# Kinectin isoform X1 (ktn1.L) in Xenopus laevis

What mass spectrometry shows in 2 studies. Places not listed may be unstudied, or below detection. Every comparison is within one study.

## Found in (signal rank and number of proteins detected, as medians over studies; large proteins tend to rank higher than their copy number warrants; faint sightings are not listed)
- oocytes: rank 2600 of 5100 (1 study)

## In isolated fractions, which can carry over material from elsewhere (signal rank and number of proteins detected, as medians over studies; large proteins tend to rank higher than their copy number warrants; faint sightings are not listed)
- egg extract, sucrose gradient fraction: rank 510 of 2000 (1 study)

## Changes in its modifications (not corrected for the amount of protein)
- S178 phosphorylation (A0A8J0TCK7): Gwl depletion vs control antibody, 4 h after germinal vesicle breakdown, in progesterone-matured Xenopus laevis oocytes injected with HA-TRIM21 mRNA: quantified only in control GVBD+4h (n=5)